== Rattus norvegicus Sugp2 (SURP and G patch domain containing 2) ==

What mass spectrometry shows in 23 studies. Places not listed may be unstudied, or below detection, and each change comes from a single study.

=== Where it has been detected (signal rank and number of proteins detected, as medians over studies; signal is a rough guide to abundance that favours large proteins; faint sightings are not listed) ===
  spermatids | #640 of 4200 (1 study)
  spermatocytes | #700 of 4300 (1 study)
  cortical neurons | #1100 of 4700 (1 study)
  frontal cortex | #1600 of 6700 (1 study)
  testis | #1700 of 4400 (2 studies, 1600 to 1800)
  heart | #2300 of 6500 (2 studies, 1600 to 2900)
  medial prefrontal cortex | #2000 of 4500 (1 study)
  INS-1E cells | #3200 of 10000 (1 study)
  cerebellum molecular layer | #2300 of 5100 (1 study)
  primitive heart tube | #3100 of 7100 (1 study)
  medial amygdala | #2500 of 4500 (1 study)
  R28 cells | #2400 of 4200 (1 study)
  hippocampus | #3200 of 6800 (4 studies, 1800 to 3500)
  nucleus accumbens | #3100 of 5900 (2 studies, 2300 to 3800)
  Sertoli cells | #2700 of 4400 (1 study)
  cerebellar white matter | #3100 of 4900 (1 study)
  neurointermediate lobe of pituitary | #3900 of 7400 (2 studies, 3100 to 4700)
  INS-1 cells | #3200 of 5000 (1 study)
  left ventricle | #3300 of 5400 (1 study)
  right ventricle | #3400 of 5300 (1 study)
  left atrium | #3500 of 5600 (1 study)
  right atrium | #3600 of 5700 (1 study)
  cardiomyocytes | #3600 of 5500 (1 study)
  heart primordium | #4300 of 7200 (1 study)

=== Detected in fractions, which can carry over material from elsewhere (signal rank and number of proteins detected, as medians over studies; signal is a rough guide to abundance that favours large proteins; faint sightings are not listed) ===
  INS-1E cells, nucleus | #610 of 9300 (1 study)

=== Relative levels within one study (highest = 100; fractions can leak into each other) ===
  testis 100, skeletal muscle 48
  fractions of INS-1E cells: nucleus 100, whole 7, membranes 1, cytoplasm 1

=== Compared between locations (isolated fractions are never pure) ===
  cytoplasm vs total lysate [Rattus norvegicus INS-1E cells]: 8.5-fold lower (n=3)
  membrane fraction vs total lysate [Rattus norvegicus INS-1E cells]: 6.3-fold lower (n=3)
  nucleus vs total lysate [Rattus norvegicus INS-1E cells]: 13-fold higher (n=3)